## BLVRA Biliverdin reductase A in Macaca fascicularis [A0A2K5X5P8]

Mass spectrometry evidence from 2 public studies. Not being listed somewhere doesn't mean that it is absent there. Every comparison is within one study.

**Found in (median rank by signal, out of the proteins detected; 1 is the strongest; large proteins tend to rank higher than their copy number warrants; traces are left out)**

spinal cord; #730 of 5200 (1 study)
cerebral cortex; #1400 of 5300 (1 study)

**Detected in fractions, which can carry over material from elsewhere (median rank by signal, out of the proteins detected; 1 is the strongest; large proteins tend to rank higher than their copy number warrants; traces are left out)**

cerebral cortex, synaptosomes; #1200 of 7900 (1 study)